## HARS1 Histidine--tRNA ligase, cytoplasmic, Sus scrofa [F1RGD9]

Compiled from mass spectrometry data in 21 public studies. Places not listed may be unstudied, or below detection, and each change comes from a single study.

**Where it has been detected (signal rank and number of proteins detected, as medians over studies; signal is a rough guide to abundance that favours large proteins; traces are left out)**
  pancreatic ductal organoids [#690 of 8300 (1 study)]
  small intestine submucosa [#320 of 1300 (1 study)]
  pancreas [#730 of 6500 (2 studies, 680 to 790)]
  endometrium [#740 of 5100 (1 study)]
  anterior pituitary cells [#920 of 6400 (1 study)]
  IPEC-J2 cells [#540 of 2000 (1 study)]
  fermented sausage (Sus scrofa with Lactococcus lactis) [#550 of 1900 (1 study)]
  cerebral cortex [#880 of 4600 (1 study)]
  heart left ventricle [#840 of 3500 (1 study)]
  caudate nucleus [#1000 of 5100 (1 study)]
  jejunum [#540 of 1300 (1 study)]
  IPEC-J2 cells (Sus scrofa with Salmonella enterica) [#720 of 2100 (1 study)]
  jejunum (Sus scrofa domesticus with Porcine epidemic diarrhea virus) [#560 of 1300 (1 study)]
  lung [#1200 of 4200 (2 studies, 970 to 1500)]
  lung upper lobe [#1100 of 2900 (1 study)]
  lung lower lobe [#1100 of 3200 (1 study)]
  liver [#1500 of 5600 (1 study)]
  longissimus dorsi muscle [#1400 of 5100 (1 study)]
  kidney [#1200 of 3300 (1 study)]
  artery [#1000 of 2100 (1 study)]
  vocal fold [#940 of 1600 (1 study)]
  skeletal muscle [#1400 of 3000 (1 study)]
  lung [#1700 of 4600 (1 study)]
  airway leukocytes [#1200 of 2400 (1 study)]
  breast [#1400 of 2200 (1 study)]
  heart [#1500 of 2400 (1 study)]